Tph2 Tryptophan 5-hydroxylase 2, Mus musculus [Q8CGV2]

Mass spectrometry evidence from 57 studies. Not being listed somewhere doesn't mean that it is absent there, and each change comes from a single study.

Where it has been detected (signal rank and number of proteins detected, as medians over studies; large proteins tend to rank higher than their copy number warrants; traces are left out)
  midbrain: #1500 of 5100 (1 study)
  ventral tegmental area: #1200 of 3200 (1 study)
  thalamus: #2300 of 8800 (1 study)
  hypothalamus: #2300 of 6200 (6 studies, 1700 to 3000)
  cerebral cortex: #3200 of 7000 (5 studies, 1600 to 4500)
  nucleus accumbens: #2900 of 5400 (1 study)
  hippocampus: #2900 of 5100 (18 studies, middle half 2600 to 3100)
  brain: #3500 of 6600 (19 studies, middle half 3000 to 3900)
  striatum: #3900 of 6500 (5 studies, 2100 to 5100)
  prefrontal cortex: #3900 of 6200 (1 study)
  liver: #6400 of 11000 (1 study)
  kidney: #6500 of 11000 (1 study)

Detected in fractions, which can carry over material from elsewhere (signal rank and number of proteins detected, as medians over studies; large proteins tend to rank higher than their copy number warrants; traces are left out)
  hippocampus, cytosol: #1700 of 7800 (1 study)
  hippocampus, synaptosomes: #2100 of 8100 (1 study)
  cerebral cortex, synaptosomes: #2100 of 8100 (1 study)
  cerebral cortex, cytosol: #2400 of 8200 (1 study)

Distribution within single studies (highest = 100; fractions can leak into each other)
  brain 100, liver 36, kidney 36
  tectum 100, striatum 60, septum 57, hippocampus 45, down to cerebellum 9

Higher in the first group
  brain of C57BL/6J mice; 4 weeks vs 1 week of age: 1.8× (n=9)

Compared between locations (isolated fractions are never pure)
  Mus musculus; dorsal spinal cord vs dorsal root ganglia: quantified only in Spinal cord (n=6)
  Mus musculus; kidney vs brain: 2.9× lower (n=2)
  Mus musculus; liver vs brain: 2.8× lower (n=2)